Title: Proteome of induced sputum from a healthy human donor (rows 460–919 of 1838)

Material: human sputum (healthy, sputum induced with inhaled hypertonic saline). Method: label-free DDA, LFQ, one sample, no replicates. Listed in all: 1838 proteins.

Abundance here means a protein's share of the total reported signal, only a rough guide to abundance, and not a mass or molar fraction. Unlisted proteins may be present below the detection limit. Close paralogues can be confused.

COPZ1 – Coatomer subunit zeta-1 — 0.021%
CFI – Complement factor I — 0.021%
YWHAH – 14-3-3 protein eta — 0.021%
RAB43 – Ras-related protein Rab-43 — 0.021%
VPS4B – Vacuolar protein sorting-associated protein 4B — 0.021%
NACA – Nascent polypeptide-associated complex subunit alpha, muscle-specific form — 0.021%
PPP1CA/PPP1CC – Serine/threonine-protein phosphatase PP1-alpha catalytic subunit — 0.021%
RPL22 – Large ribosomal subunit protein eL22 — 0.021%
CLCA4 – Calcium-activated chloride channel regulator 4 — 0.021%
CPNE3 – Copine-3 — 0.021%
CCL28 – C-C motif chemokine 28 — 0.02%
ARHGAP1 – Rho GTPase-activating protein 1 — 0.02%
FGB – Fibrinogen beta chain — 0.02%
POF1B – Protein POF1B — 0.02%
ALDH9A1 – 4-trimethylaminobutyraldehyde dehydrogenase — 0.02%
S100A7/S100A7A – Protein S100-A7 — 0.02%
SERPINC1 – Antithrombin-III — 0.02%
RPLP2 – Large ribosomal subunit protein P2 — 0.02%
TPP1 – Tripeptidyl-peptidase 1 — 0.02%
ARF6 – ADP-ribosylation factor 6 — 0.02%
RPS10/RPS10P5 – Small ribosomal subunit protein eS10 — 0.02%
SULT2B1 – Sulfotransferase 2B1 — 0.02%
NHERF1 – Na(+)/H(+) exchange regulatory cofactor NHE-RF1 — 0.02%
SLC25A5 – ADP/ATP translocase 2 — 0.02%
RNASET2 – Ribonuclease T2 — 0.02%
EFEMP1 – EGF-containing fibulin-like extracellular matrix protein 1 — 0.02%
EPS8L2 – Epidermal growth factor receptor kinase substrate 8-like protein 2 — 0.02%
NAGK – N-acetyl-D-glucosamine kinase — 0.02%
CBR3 – Carbonyl reductase [NADPH] 3 — 0.02%
TOM1 – Target of Myb1 membrane trafficking protein — 0.02%
RPL13 – Large ribosomal subunit protein eL13 — 0.02%
PRDX4 – Peroxiredoxin-4 — 0.019%
CTSZ – Cathepsin Z — 0.019%
SCGB3A2 – Secretoglobin family 3A member 2 — 0.019%
RPL18 – Large ribosomal subunit protein eL18 — 0.019%
CTNNA1 – Catenin alpha-1 — 0.019%
CCT7 – T-complex protein 1 subunit eta — 0.019%
IGFBP2 – Insulin-like growth factor-binding protein 2 — 0.019%
LY6D – Lymphocyte antigen 6D — 0.019%
TPT1 – Translationally-controlled tumor protein — 0.019%
SELENBP1 – Methanethiol oxidase — 0.019%
CKMT1A – Creatine kinase U-type, mitochondrial — 0.019%
G6PD – Glucose-6-phosphate 1-dehydrogenase — 0.019%
ALOX5AP – Arachidonate 5-lipoxygenase-activating protein — 0.019%
AP2M1 – AP-2 complex subunit mu — 0.019%
PLEC – Plectin — 0.019%
SARG – Specifically androgen-regulated gene protein — 0.019%
ARPC1B – Actin-related protein 2/3 complex subunit 1B — 0.019%
U2AF1 – Splicing factor U2AF 35 kDa subunit — 0.019%
ENDOU – Uridylate-specific endoribonuclease — 0.019%
PDXK – Pyridoxal kinase — 0.019%
PSME1 – Proteasome activator complex subunit 1 — 0.019%
ARPC1A – Actin-related protein 2/3 complex subunit 1A — 0.019%
XRCC5 – X-ray repair cross-complementing protein 5 — 0.019%
TGM2 – Protein-glutamine gamma-glutamyltransferase 2 — 0.019%
TMED10 – Transmembrane emp24 domain-containing protein 10 — 0.019%
IGLV1-51 – Immunoglobulin lambda variable 1-51 — 0.019%
DYNC1H1 – Cytoplasmic dynein 1 heavy chain 1 — 0.018%
CCT4 – T-complex protein 1 subunit delta — 0.018%
CTSL – Procathepsin L — 0.018%
TMOD3 – Tropomodulin-3 — 0.018%
SRP14 – Signal recognition particle 14 kDa protein — 0.018%
RPL9 – Large ribosomal subunit protein uL6 — 0.018%
VPS35 – Vacuolar protein sorting-associated protein 35 — 0.018%
PTGES3 – Prostaglandin E synthase 3 — 0.018%
CCT8 – T-complex protein 1 subunit theta — 0.018%
VCL – Vinculin — 0.018%
PNP – Purine nucleoside phosphorylase — 0.018%
COX4I1 – Cytochrome c oxidase subunit 4 isoform 1, mitochondrial — 0.018%
A2M – Alpha-2-macroglobulin — 0.018%
RPL10A – Large ribosomal subunit protein uL1 — 0.018%
ORM2 – Alpha-1-acid glycoprotein 2 — 0.018%
SAMHD1 – Deoxynucleoside triphosphate triphosphohydrolase SAMHD1 — 0.018%
EPS8L1 – Epidermal growth factor receptor kinase substrate 8-like protein 1 — 0.018%
IGFBP7 – Insulin-like growth factor-binding protein 7 — 0.018%
EEF1D – Elongation factor 1-delta — 0.018%
TUBB6 – Tubulin beta-6 chain — 0.018%
BANF1 – Barrier-to-autointegration factor — 0.018%
CAT – Catalase — 0.018%
IGHV5-51/IGHV5-10-1 – Immunoglobulin heavy variable 5-51 — 0.017%
RPS25 – Small ribosomal subunit protein eS25 — 0.017%
PSMA5 – Proteasome subunit alpha type-5 — 0.017%
RALB – Ras-related protein Ral-B — 0.017%
MGLL – Monoglyceride lipase — 0.017%
ABI1 – Abl interactor 1 — 0.017%
IDH1 – Isocitrate dehydrogenase [NADP] cytoplasmic — 0.017%
CRIP2 – Cysteine-rich protein 2 — 0.017%
RAC1/RAC3 – Ras-related C3 botulinum toxin substrate 1 — 0.017%
SFPQ – Splicing factor, proline- and glutamine-rich — 0.017%
HSD17B10 – 3-hydroxyacyl-CoA dehydrogenase type-2 — 0.017%
KRT9 – Keratin, type I cytoskeletal 9 — 0.017%
PLG – Plasminogen — 0.017%
CCT5 – T-complex protein 1 subunit epsilon — 0.017%
VMO1 – Vitelline membrane outer layer protein 1 homolog — 0.017%
LAMP1 – Lysosome-associated membrane glycoprotein 1 — 0.017%
PTPN6 – Tyrosine-protein phosphatase non-receptor type 6 — 0.017%
CALU – Calumenin — 0.017%
PKP3 – Plakophilin-3 — 0.017%
CCT2 – T-complex protein 1 subunit beta — 0.017%
PARK7 – Parkinson disease protein 7 — 0.017%
PGLS – 6-phosphogluconolactonase — 0.017%
ARRB2 – Beta-arrestin-2 — 0.017%
CAST – Calpastatin — 0.016%
ANG – Angiogenin — 0.016%
PCBP2 – Poly(rC)-binding protein 2 — 0.016%
PYGL – Glycogen phosphorylase, liver form — 0.016%
TCP1 – T-complex protein 1 subunit alpha — 0.016%
ALDH2 – Aldehyde dehydrogenase, mitochondrial — 0.016%
RPS11 – Small ribosomal subunit protein uS17 — 0.016%
COX7A2 – Cytochrome c oxidase subunit 7A2, mitochondrial — 0.016%
PSME2 – Proteasome activator complex subunit 2 — 0.016%
CES2 – Cocaine esterase — 0.016%
GLUD1/GLUD2 – Glutamate dehydrogenase 1, mitochondrial — 0.016%
TTLL12 – Tubulin--tyrosine ligase-like protein 12 — 0.016%
RPS26/RPS26P11 – Small ribosomal subunit protein eS26 — 0.016%
PABPC1 – Polyadenylate-binding protein 1 — 0.016%
HEXB – Beta-hexosaminidase subunit beta — 0.016%
TECR – Very-long-chain enoyl-CoA reductase — 0.016%
HNRNPH1 – Heterogeneous nuclear ribonucleoprotein H — 0.016%
LGR6 – Leucine-rich repeat-containing G-protein coupled receptor 6 — 0.016%
TMPRSS11D – Transmembrane protease serine 11D — 0.016%
BCAP31 – B-cell receptor-associated protein 31 — 0.015%
PEA15 – Astrocytic phosphoprotein PEA-15 — 0.015%
CRYBG1 – Beta/gamma crystallin domain-containing protein 1 — 0.015%
FAM3C – Protein FAM3C — 0.015%
NME1 – Nucleoside diphosphate kinase A — 0.015%
IGHV3-15 – Immunoglobulin heavy variable 3-15 — 0.015%
PYCARD – Apoptosis-associated speck-like protein containing a CARD — 0.015%
UQCRC2 – Cytochrome b-c1 complex subunit 2, mitochondrial — 0.015%
C6 – Complement component C6 — 0.015%
MUC5AC – Mucin-5AC — 0.015%
ATP6V1A – V-type proton ATPase catalytic subunit A — 0.015%
COMT – Catechol O-methyltransferase — 0.015%
ACADVL – Very long-chain specific acyl-CoA dehydrogenase, mitochondrial — 0.015%
CMPK1 – UMP-CMP kinase — 0.015%
GNPTG – N-acetylglucosamine-1-phosphotransferase subunit gamma — 0.015%
GM2A – Ganglioside GM2 activator — 0.015%
DDX39B – Spliceosome RNA helicase DDX39B — 0.015%
BLVRB – Flavin reductase (NADPH) — 0.015%
NCKAP1 – Nck-associated protein 1 — 0.015%
RPL15 – Large ribosomal subunit protein eL15 — 0.015%
KRT34 – Keratin, type I cuticular Ha4 — 0.015%
RAB11B/RAB11A – Ras-related protein Rab-11B — 0.015%
THBS1 – Thrombospondin-1 — 0.015%
SPINK5 – Serine protease inhibitor Kazal-type 5 — 0.015%
VDAC1 – Non-selective voltage-gated ion channel VDAC1 — 0.015%
GNG12 – Guanine nucleotide-binding protein G(I)/G(S)/G(O) subunit gamma-12 — 0.014%
SPTAN1 – Spectrin alpha chain, non-erythrocytic 1 — 0.014%
SERPINB6 – Serpin B6 — 0.014%
RPL24 – Large ribosomal subunit protein eL24 — 0.014%
RPL10 – Large ribosomal subunit protein uL16 — 0.014%
PYGB – Glycogen phosphorylase, brain form — 0.014%
HADH – Hydroxyacyl-coenzyme A dehydrogenase, mitochondrial — 0.014%
AP1B1 – AP-1 complex subunit beta-1 — 0.014%
SQOR – Sulfide:quinone oxidoreductase, mitochondrial — 0.014%
EIF4H – Eukaryotic translation initiation factor 4H — 0.014%
HMGB2 – High mobility group protein B2 — 0.014%
CYFIP2 – Cytoplasmic FMR1-interacting protein 2 — 0.014%
PPP1CB – Serine/threonine-protein phosphatase PP1-beta catalytic subunit — 0.014%
CES1 – Liver carboxylesterase 1 — 0.014%
TMEM40 – Transmembrane protein 40 — 0.014%
TYMP – Thymidine phosphorylase — 0.014%
UGDH – UDP-glucose 6-dehydrogenase — 0.014%
RPN1 – Dolichyl-diphosphooligosaccharide--protein glycosyltransferase subunit 1 — 0.014%
UBE2N/UBE2NL – Ubiquitin-conjugating enzyme E2 N — 0.014%
ERP44 – Endoplasmic reticulum resident protein 44 — 0.014%
GAA – Lysosomal alpha-glucosidase — 0.014%
GLRX3 – Glutaredoxin-3 — 0.014%
RPL27 – Large ribosomal subunit protein eL27 — 0.014%
ESD – S-formylglutathione hydrolase — 0.014%
PRSS57 – Serine protease 57 — 0.014%
TXNDC5 – Thioredoxin domain-containing protein 5 — 0.013%
RPL21 – Large ribosomal subunit protein eL21 — 0.013%
FLNB – Filamin-B — 0.013%
SH3BGRL – Adapter SH3BGRL — 0.013%
LYPD3 – Ly6/PLAUR domain-containing protein 3 — 0.013%
RPL5 – Large ribosomal subunit protein uL18 — 0.013%
DNAJC3 – DnaJ homolog subfamily C member 3 — 0.013%
GPD1 – Glycerol-3-phosphate dehydrogenase [NAD(+)], cytoplasmic — 0.013%
EPHX1 – Epoxide hydrolase 1 — 0.013%
IGKV2-28/IGKV2D-28 – Immunoglobulin kappa variable 2-28 — 0.013%
AHNAK2 – Protein AHNAK2 — 0.013%
PPIC – Peptidyl-prolyl cis-trans isomerase C — 0.013%
PRXL2A – Peroxiredoxin-like 2A — 0.013%
KRT18 – Keratin, type I cytoskeletal 18 — 0.013%
HNRNPD – Heterogeneous nuclear ribonucleoprotein D0 — 0.013%
ADH7 – All-trans-retinol dehydrogenase [NAD(+)] ADH7 — 0.013%
SERBP1 – SERPINE1 mRNA-binding protein 1 — 0.013%
HSPE1 – 10 kDa heat shock protein, mitochondrial — 0.013%
HNRNPC/HNRNPCL4/HNRNPCL1/… – Heterogeneous nuclear ribonucleoproteins C1/C2 — 0.013%
PLCD1 – 1-phosphatidylinositol 4,5-bisphosphate phosphodiesterase delta-1 — 0.013%
BTD – Biotinidase — 0.013%
NAPA – Alpha-soluble NSF attachment protein — 0.013%
RPS23 – Small ribosomal subunit protein uS12 — 0.013%
HNRNPU – Heterogeneous nuclear ribonucleoprotein U — 0.013%
SOD3 – Extracellular superoxide dismutase [Cu-Zn] — 0.013%
IGLV3-19 – Immunoglobulin lambda variable 3-19 — 0.013%
XRCC6 – X-ray repair cross-complementing protein 6 — 0.013%
RPS15 – Small ribosomal subunit protein uS19 — 0.013%
UCHL3 – Ubiquitin carboxyl-terminal hydrolase isozyme L3 — 0.013%
ATL3 – Atlastin-3 — 0.013%
ACAT2 – Acetyl-CoA acetyltransferase, cytosolic — 0.013%
ST13/ST13P5/ST13P4 – Hsc70-interacting protein — 0.013%
RTN4 – Reticulon-4 — 0.012%
STEAP4 – Metalloreductase STEAP4 — 0.012%
KRT8 – Keratin, type II cytoskeletal 8 — 0.012%
SDF4 – 45 kDa calcium-binding protein — 0.012%
ANXA4 – Annexin A4 — 0.012%
COPA – Coatomer subunit alpha — 0.012%
PTBP1 – Polypyrimidine tract-binding protein 1 — 0.012%
SEPTIN7 – Septin-7 — 0.012%
AHCY – Adenosylhomocysteinase — 0.012%
COX5B – Cytochrome c oxidase subunit 5B, mitochondrial — 0.012%
RAB25 – Ras-related protein Rab-25 — 0.012%
HYOU1 – Hypoxia up-regulated protein 1 — 0.012%
CS – Citrate synthase, mitochondrial — 0.012%
PA2G4 – Proliferation-associated protein 2G4 — 0.012%
ANXA7 – Annexin A7 — 0.012%
AK1 – Adenylate kinase isoenzyme 1 — 0.012%
ALDH3B1 – Aldehyde dehydrogenase family 3 member B1 — 0.012%
MAPK1 – Mitogen-activated protein kinase 1 — 0.012%
PDLIM5 – PDZ and LIM domain protein 5 — 0.012%
TRIM16 – Tripartite motif-containing protein 16 — 0.012%
ABRACL – Costars family protein ABRACL — 0.012%
CCT6A – T-complex protein 1 subunit zeta — 0.012%
ATP6V1B2 – V-type proton ATPase subunit B, brain isoform — 0.012%
IGLV9-49 – Immunoglobulin lambda variable 9-49 — 0.012%
PSMA2 – Proteasome subunit alpha type-2 — 0.012%
HTRA1 – Serine protease HTRA1 — 0.012%
LMNB1 – Lamin-B1 — 0.012%
LAP3 – Cytosol aminopeptidase — 0.012%
TOLLIP – Toll-interacting protein — 0.012%
TPD52 – Tumor protein D52 — 0.012%
DHX9 – ATP-dependent RNA helicase A — 0.012%
DUOX1 – Dual oxidase 1 — 0.012%
LGALS1 – Galectin-1 — 0.012%
PGM2 – Phosphopentomutase — 0.012%
USP5 – Ubiquitin carboxyl-terminal hydrolase 5 — 0.012%
S100A12 – Protein S100-A12 — 0.011%
HK1 – Hexokinase-1 — 0.011%
CALML3 – Calmodulin-like protein 3 — 0.011%
NUMA1 – Nuclear mitotic apparatus protein 1 — 0.011%
OLFM4 – Olfactomedin-4 — 0.011%
OTUB1 – Ubiquitin thioesterase OTUB1 — 0.011%
ITLN1/ITLN2 – Intelectin-1 — 0.011%
USO1 – General vesicular transport factor p115 — 0.011%
PRKCSH – Glucosidase 2 subunit beta — 0.011%
GLO1 – Lactoylglutathione lyase — 0.011%
CHMP4B – Charged multivesicular body protein 4b — 0.011%
TLN1 – Talin-1 — 0.011%
RPS21 – Small ribosomal subunit protein eS21 — 0.011%
RPL26/RPL26L1 – Large ribosomal subunit protein uL24 — 0.011%
HSD17B4 – Peroxisomal multifunctional enzyme type 2 — 0.011%
PRR27 – Proline-rich protein 27 — 0.011%
LSP1 – Lymphocyte-specific protein 1 — 0.011%
FDPS – Farnesyl pyrophosphate synthase — 0.011%
RPL18A – Large ribosomal subunit protein eL20 — 0.011%
STOML2 – Stomatin-like protein 2, mitochondrial — 0.011%
C1QBP – Complement component 1 Q subcomponent-binding protein, mitochondrial — 0.011%
CTNND1 – Catenin delta-1 — 0.011%
ATP5PO – ATP synthase peripheral stalk subunit OSCP, mitochondrial — 0.011%
LPCAT2 – Lysophosphatidylcholine acyltransferase 2 — 0.011%
NARS1 – Asparagine--tRNA ligase, cytoplasmic — 0.011%
RARS1 – Arginine--tRNA ligase, cytoplasmic — 0.011%
OLA1 – Obg-like ATPase 1 — 0.011%
HLA-DRA – HLA class II histocompatibility antigen, DR alpha chain — 0.011%
DDOST – Dolichyl-diphosphooligosaccharide--protein glycosyltransferase 48 kDa subunit — 0.011%
DDX3X/DDX3Y – ATP-dependent RNA helicase DDX3X — 0.011%
RNPEP – Aminopeptidase B — 0.011%
HINT1 – Adenosine 5'-monophosphoramidase HINT1 — 0.011%
TACSTD2 – Tumor-associated calcium signal transducer 2 — 0.011%
TWF2 – Twinfilin-2 — 0.011%
HADHB – Trifunctional enzyme subunit beta, mitochondrial — 0.011%
PSMC6 – 26S proteasome regulatory subunit 10B — 0.011%
PSMB1 – Proteasome subunit beta type-1 — 0.011%
GNAS – Guanine nucleotide-binding protein G(s) subunit alpha isoforms XLas — 0.011%
UBE2L3 – Ubiquitin-conjugating enzyme E2 L3 — 0.011%
SNRPD2 – Small nuclear ribonucleoprotein Sm D2 — 0.011%
H2AZ2/H2AZ1 – Histone H2A.V — 0.011%
KNG1 – Kininogen-1 — 0.011%
SUCLG1 – Succinate--CoA ligase [ADP/GDP-forming] subunit alpha, mitochondrial — 0.011%
MYO6 – Unconventional myosin-VI — 0.011%
UBE2D2/UBE2D3 – Ubiquitin-conjugating enzyme E2 D2 — 0.011%
ACSL3 – Fatty acid CoA ligase Acsl3 — 0.011%
AKR1C2 – Aldo-keto reductase family 1 member C2 — 0.01%
ATP6V0D1 – V-type proton ATPase subunit d 1 — 0.01%
MUC16 – Mucin-16 — 0.01%
PPP2CA – Serine/threonine-protein phosphatase 2A catalytic subunit alpha isoform — 0.01%
SAR1A – Small COPII coat GTPase SAR1A — 0.01%
SIL1 – Nucleotide exchange factor SIL1 — 0.01%
VPS29 – Vacuolar protein sorting-associated protein 29 — 0.01%
DAG1 – Dystroglycan 1 — 0.01%
ABHD14B – Putative protein-lysine deacylase ABHD14B — 0.01%
ATP6AP1 – V-type proton ATPase subunit S1 — 0.01%
SYPL1 – Synaptophysin-like protein 1 — 0.01%
ELOVL1 – Very long chain fatty acid elongase 1 — 0.01%
VPS26A – Vacuolar protein sorting-associated protein 26A — 0.01%
BZW1 – eIF5-mimic protein 2 — 0.01%
CARHSP1 – Calcium-regulated heat-stable protein 1 — 0.01%
NCL – Nucleolin — 0.01%
TFF3 – Trefoil factor 3 — 0.01%
SPCS3 – Signal peptidase complex subunit 3 — 0.01%
RPL13A – Large ribosomal subunit protein uL13 — 0.01%
HIBCH – 3-hydroxyisobutyryl-CoA hydrolase, mitochondrial — 0.01%
SOD2 – Superoxide dismutase [Mn], mitochondrial — 0.01%
EFHD2 – EF-hand domain-containing protein D2 — 0.01%
PDCD10 – Programmed cell death protein 10 — 0.01%
GARS1 – Glycine--tRNA ligase — 0.01%
PROM1 – Prominin-1 — 0.01%
PPA1 – Inorganic pyrophosphatase — 0.0099%
NPM1 – Nucleophosmin — 0.0099%
CAB39 – Calcium-binding protein 39 — 0.0099%
FAM3B – Protein FAM3B — 0.0099%
PAFAH1B1 – Platelet-activating factor acetylhydrolase IB subunit beta — 0.0099%
PDCD6 – Programmed cell death protein 6 — 0.0099%
ATP5F1D – ATP synthase F(1) complex subunit delta, mitochondrial — 0.0099%
LMO7 – LIM domain only protein 7 — 0.0098%
RPL19 – Large ribosomal subunit protein eL19 — 0.0098%
LRRC59 – Leucine-rich repeat-containing protein 59 — 0.0098%
CKB – Creatine kinase B-type — 0.0098%
FSTL1 – Follistatin-related protein 1 — 0.0098%
LGMN – Legumain — 0.0098%
ATP2A2 – Sarcoplasmic/endoplasmic reticulum calcium ATPase 2 — 0.0098%
CD44 – CD44 antigen — 0.0098%
TUBB2A/TUBB2B – Tubulin beta-2A chain — 0.0098%
MARCKS – Myristoylated alanine-rich C-kinase substrate — 0.0097%
PSMA4 – Proteasome subunit alpha type-4 — 0.0097%
CCT3 – T-complex protein 1 subunit gamma — 0.0097%
OXSR1 – Serine/threonine-protein kinase OSR1 — 0.0097%
COL6A1 – Collagen alpha-1(VI) chain — 0.0097%
NSDHL – Sterol-4-alpha-carboxylate 3-dehydrogenase, decarboxylating — 0.0097%
HEBP2 – Heme-binding protein 2 — 0.0097%
PHB1 – Prohibitin 1 — 0.0096%
ACP3 – Prostatic acid phosphatase — 0.0096%
TWF1 – Twinfilin-1 — 0.0096%
HEXA – Beta-hexosaminidase subunit alpha — 0.0096%
RPL17 – Large ribosomal subunit protein uL22 — 0.0096%
IGHG4 – Immunoglobulin heavy constant gamma 4 — 0.0096%
RPS28 – Small ribosomal subunit protein eS28 — 0.0096%
ACOX1 – Peroxisomal acyl-coenzyme A oxidase 1 — 0.0096%
GCNT3 – Beta-1,3-galactosyl-O-glycosyl-glycoprotein beta-1,6-N-acetylglucosaminyltransferase 3 — 0.0096%
HRG – Histidine-rich glycoprotein — 0.0096%
NDRG2 – Protein NDRG2 — 0.0095%
ARL8B – ADP-ribosylation factor-like protein 8B — 0.0095%
SSR2 – Translocon-associated protein subunit beta — 0.0095%
RPTN – Repetin — 0.0095%
HRAS – GTPase HRas — 0.0095%
PHB2 – Prohibitin-2 — 0.0095%
APRT – Adenine phosphoribosyltransferase — 0.0095%
PRDX3 – Thioredoxin-dependent peroxide reductase, mitochondrial — 0.0095%
DNPEP – Aspartyl aminopeptidase — 0.0094%
DNM2 – Dynamin-2 — 0.0094%
NT5C3A – Cytosolic 5'-nucleotidase 3A — 0.0094%
GALNT7 – N-acetylgalactosaminyltransferase 7 — 0.0094%
NAPSA – Napsin-A — 0.0094%
RPS27 – Small ribosomal subunit protein eS27 — 0.0094%
AQP5 – Aquaporin-5 — 0.0093%
CAPZA2 – F-actin-capping protein subunit alpha-2 — 0.0093%
CKAP4 – Cytoskeleton-associated protein 4 — 0.0092%
A1BG – Alpha-1B-glycoprotein — 0.0092%
LY6G6C – Lymphocyte antigen 6 complex locus protein G6c — 0.0092%
XPO7 – Exportin-7 — 0.0092%
CYB5R3 – NADH-cytochrome b5 reductase 3 — 0.0092%
SYNCRIP – Heterogeneous nuclear ribonucleoprotein Q — 0.0091%
ERAP1 – Endoplasmic reticulum aminopeptidase 1 — 0.0091%
RPS24 – Small ribosomal subunit protein eS24 — 0.0091%
ANP32A – Acidic leucine-rich nuclear phosphoprotein 32 family member A — 0.0091%
RPL38 – Large ribosomal subunit protein eL38 — 0.0091%
HNRNPL – Heterogeneous nuclear ribonucleoprotein L — 0.0091%
PDLIM1 – PDZ and LIM domain protein 1 — 0.0091%
RAB14 – Ras-related protein Rab-14 — 0.0091%
ILF2 – Interleukin enhancer-binding factor 2 — 0.009%
UNC45A – Protein unc-45 homolog A — 0.009%
ACTR1A – Alpha-centractin — 0.009%
GNAI2 – Guanine nucleotide-binding protein G(i) subunit alpha-2 — 0.009%
DHRS1 – Dehydrogenase/reductase SDR family member 1 — 0.009%
BLVRA – Biliverdin reductase A — 0.009%
RAD23B – UV excision repair protein RAD23 homolog B — 0.009%
ATP5F1C – ATP synthase F(1) complex subunit gamma, mitochondrial — 0.009%
UBA6 – Ubiquitin-like modifier-activating enzyme 6 — 0.009%
EIF3B – Eukaryotic translation initiation factor 3 subunit B — 0.0089%
OSTF1 – Osteoclast-stimulating factor 1 — 0.0089%
AKR7A2 – Aflatoxin B1 aldehyde reductase member 2 — 0.0089%
PCMT1 – Protein-L-isoaspartate(D-aspartate) O-methyltransferase — 0.0089%
LRPPRC – Leucine-rich PPR motif-containing protein, mitochondrial — 0.0089%
CD55 – Complement decay-accelerating factor — 0.0089%
KPRP – Keratinocyte proline-rich protein — 0.0088%
HDGF – Hepatoma-derived growth factor — 0.0088%
IGHV3-38 – Probable non-functional immunoglobulin heavy variable 3-38 — 0.0088%
PSMA7 – Proteasome subunit alpha type-7 — 0.0088%
RAB2A/RAB2B – Ras-related protein Rab-2A — 0.0088%
ALDOC – Fructose-bisphosphate aldolase C — 0.0087%
ARCN1 – Coatomer subunit delta — 0.0087%
CAND1 – Cullin-associated NEDD8-dissociated protein 1 — 0.0087%
PSMC5 – 26S proteasome regulatory subunit 8 — 0.0086%
GFUS – GDP-L-fucose synthase — 0.0086%
TXNDC17 – Thioredoxin domain-containing protein 17 — 0.0086%
DIAPH1 – Protein diaphanous homolog 1 — 0.0086%
CA2 – Carbonic anhydrase 2 — 0.0086%
LMAN2 – Vesicular integral-membrane protein VIP36 — 0.0085%
BTF3 – Transcription factor BTF3 — 0.0085%
ERP29 – Endoplasmic reticulum resident protein 29 — 0.0085%
MCFD2 – Multiple coagulation factor deficiency protein 2 — 0.0085%
AGA – N(4)-(beta-N-acetylglucosaminyl)-L-asparaginase — 0.0084%
FLG – Filaggrin — 0.0084%
DNAJC5 – DnaJ homolog subfamily C member 5 — 0.0084%
GPD2 – Glycerol-3-phosphate dehydrogenase, mitochondrial — 0.0084%
PTMA – Prothymosin alpha — 0.0084%
HSPA9 – Stress-70 protein, mitochondrial — 0.0084%
RPS17 – Small ribosomal subunit protein eS17 — 0.0084%
KRT23 – Keratin, type I cytoskeletal 23 — 0.0083%
APMAP – Adipocyte plasma membrane-associated protein — 0.0083%
SDCBP – Syntenin-1 — 0.0083%
SDR16C5 – Epidermal retinol dehydrogenase 2 — 0.0083%
SERPINI1 – Neuroserpin — 0.0083%
GALNT6 – Polypeptide N-acetylgalactosaminyltransferase 6 — 0.0083%
SLK – STE20-like serine/threonine-protein kinase — 0.0082%
MAL2 – Protein MAL2 — 0.0082%
RAB1A – Ras-related protein Rab-1A — 0.0082%
TARS1 – Threonine--tRNA ligase 1, cytoplasmic — 0.0082%
MMP9 – Matrix metalloproteinase-9 — 0.0082%
EIF4G1 – Eukaryotic translation initiation factor 4 gamma 1 — 0.0082%
SND1 – Staphylococcal nuclease domain-containing protein 1 — 0.0082%
CNN2 – Calponin-2 — 0.0082%
TXNL1 – Thioredoxin-like protein 1 — 0.0081%
UBE2V2 – Ubiquitin-conjugating enzyme E2 variant 2 — 0.0081%
PSMD3 – 26S proteasome non-ATPase regulatory subunit 3 — 0.0081%
GMDS – GDP-mannose 4,6 dehydratase — 0.0081%
STOM – Stomatin — 0.0081%
UQCRC1 – Cytochrome b-c1 complex subunit 1, mitochondrial — 0.0081%
ANPEP – Aminopeptidase N — 0.0081%
NIBAN1 – Protein Niban 1 — 0.0081%
FLII – Protein flightless-1 homolog — 0.008%
CHID1 – Chitinase domain-containing protein 1 — 0.008%
RARRES1 – Retinoic acid receptor responder protein 1 — 0.008%
CAMP – Cathelicidin antimicrobial peptide — 0.008%
IARS1 – Isoleucine--tRNA ligase, cytoplasmic — 0.008%
EIF4E – Eukaryotic translation initiation factor 4E — 0.008%
GALE – UDP-glucose 4-epimerase — 0.008%
RPL36 – Large ribosomal subunit protein eL36 — 0.008%
SUN2 – SUN domain-containing protein 2 — 0.008%
ABLIM1 – Actin-binding LIM protein 1 — 0.008%
STIP1 – Stress-induced-phosphoprotein 1 — 0.008%
PFKP – ATP-dependent 6-phosphofructokinase, platelet type — 0.008%
SH3GLB2 – Endophilin-B2 — 0.008%
CANT1 – Soluble calcium-activated nucleotidase 1 — 0.0079%
TMPRSS11E – Transmembrane protease serine 11E — 0.0079%
ALOX12 – Polyunsaturated fatty acid lipoxygenase ALOX12 — 0.0079%
APEX1 – DNA repair nuclease/redox regulator APEX1 — 0.0079%
TST – Thiosulfate sulfurtransferase — 0.0079%
SCPEP1 – Retinoid-inducible serine carboxypeptidase — 0.0079%
ECHS1 – Enoyl-CoA hydratase, mitochondrial — 0.0079%
CTNNB1 – Catenin beta-1 — 0.0079%
PSMD1 – 26S proteasome non-ATPase regulatory subunit 1 — 0.0079%
NT5C2 – Cytosolic purine 5'-nucleotidase — 0.0078%
VDAC3 – Non-selective voltage-gated ion channel VDAC3 — 0.0078%
CLEC3B – Tetranectin — 0.0078%
ETFA – Electron transfer flavoprotein subunit alpha, mitochondrial — 0.0078%
GOLGB1 – Golgin subfamily B member 1 — 0.0078%
RER1 – Protein RER1 — 0.0078%